Bifunctional ligase/repressor BirA (birA), Escherichia coli

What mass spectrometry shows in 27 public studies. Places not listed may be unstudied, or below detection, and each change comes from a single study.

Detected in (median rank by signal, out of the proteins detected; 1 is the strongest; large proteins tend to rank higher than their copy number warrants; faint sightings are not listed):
* cultured cells (Escherichia coli with Escherichia virus T7) [no. 1300 of 2700 (1 study)]
* cultured cells [no. 1200 of 2200 (22 studies, middle half 1100 to 1500)]
* biofilm [no. 1600 of 2500 (1 study)]

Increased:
* Escherichia coli W3110 Δrha cells carrying a rhamnose-inducible expression vector, grown in LB; periplasmic hGH production (DsbA signal peptide) vs empty vector: quantified only in DsbA-hGH (n=3)
* Escherichia coli K-12 cells growing in LB; 90 min outgrowth vs stationary phase (0 min): 4.5x (n=2)
* Escherichia coli K-12 MG1655 cultures; 5x rnpA49 amplification vs rnpA49 parent, both at 40 C: 4.6x (n=2)

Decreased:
* Escherichia coli K-12 cells; editing-deficient IleRS vs wild-type IleRS, both with clpB deletion and valine added: 2.1x (n=4)
* Escherichia coli K-12 cells; valine added vs no addition, editing-deficient IleRS with clpB deletion: 2.1x (n=4)
* Escherichia coli K-12 cells; valine added vs no addition, editing-deficient IleRS: 1.9x (n=4)
* Escherichia coli K-12 cells; norvaline added vs no addition, editing-deficient IleRS: 3x (n=4)